Glucose-6-phosphate 1-dehydrogenase (zwf1) in Schizosaccharomyces pombe

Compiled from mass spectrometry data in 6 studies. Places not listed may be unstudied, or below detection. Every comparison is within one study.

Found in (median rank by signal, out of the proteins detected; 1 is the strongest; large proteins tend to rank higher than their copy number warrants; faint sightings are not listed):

- cultured cells  no. 150 of 1800 (4 studies, 86 to 220)

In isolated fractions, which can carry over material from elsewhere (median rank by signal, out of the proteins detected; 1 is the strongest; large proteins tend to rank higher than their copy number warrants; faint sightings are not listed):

- cultured cells, culture medium  no. 240 of 2800 (1 study)

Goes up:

- phosphate-free medium for 8 h vs before starvation [Schizosaccharomyces pombe whole-cell lysates]: 1.3x
- phosphate starvation for 12 h vs phosphate-replete medium [culture medium of Schizosaccharomyces pombe cells grown in defined synthetic medium for 12 h]: 1.9x (n=3)